# Zea mays ZEAMMB73_Zm00001d038867, Uncharacterized protein

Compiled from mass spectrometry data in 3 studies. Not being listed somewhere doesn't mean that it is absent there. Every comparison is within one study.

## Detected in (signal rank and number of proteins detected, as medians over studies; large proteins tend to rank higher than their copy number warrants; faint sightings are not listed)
leaf (Zea mays with Bipolaris maydis) | no. 34 of 680 (1 study)
callus | no. 120 of 1400 (1 study)
embryo | no. 270 of 1700 (1 study)
leaf | no. 900 of 1700 (1 study)

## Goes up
callus induced from immature embryo (one month) vs immature embryo — callus induced in culture from immature zygotic embryos of maize Tuxpeño VS-535 vs immature zygotic embryos of maize Tuxpeño VS-535 — 2.1-fold (n=3)
water stress vs well-watered — leaves of drought-tolerant popcorn inbred line L71 (Zea mays var. everta) — 1.7-fold (n=3)

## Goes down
mature embryo vs immature embryo — mature zygotic embryos of maize Tuxpeño VS-535 vs immature zygotic embryos of maize Tuxpeño VS-535 — 1.7-fold (n=3)
water stress vs well-watered — leaves of drought-sensitive popcorn inbred line L61 (Zea mays var. everta) — 1.7-fold (n=3)